## RAB8A (small monomeric GTPase) in Macaca mulatta

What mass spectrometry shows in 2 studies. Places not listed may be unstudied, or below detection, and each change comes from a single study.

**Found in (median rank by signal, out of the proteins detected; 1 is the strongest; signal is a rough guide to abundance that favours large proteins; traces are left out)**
seminal plasma; no. 610 of 1600 (1 study)
pancreas; no. 1300 of 5300 (1 study)
spleen; no. 1500 of 6400 (1 study)
lung; no. 1500 of 6200 (1 study)
superior temporal gyrus; no. 1600 of 6000 (1 study)
frontal pole; no. 1800 of 6000 (1 study)
duodenum; no. 1800 of 5900 (1 study)
supramarginal gyrus; no. 1800 of 6200 (1 study)
cecum; no. 1900 of 6500 (1 study)
thymus; no. 2000 of 6800 (1 study)
ileocecum; no. 1800 of 5300 (1 study)
kidney; no. 1900 of 5900 (1 study)
femoral artery; no. 1500 of 3500 (1 study)
femoral vein; no. 1500 of 3300 (1 study)
uterus; no. 1900 of 4800 (1 study)
pituitary gland; no. 2600 of 7200 (1 study)
hippocampus; no. 2600 of 5800 (1 study)
fallopian tube; no. 2900 of 6400 (1 study)
stomach; no. 3100 of 6600 (1 study)
liver; no. 2700 of 4900 (1 study)
carotid artery; no. 2600 of 4500 (1 study)
adrenal gland; no. 3400 of 7100 (1 study)
ovary; no. 2800 of 4400 (1 study)
thyroid gland; no. 3300 of 5000 (1 study)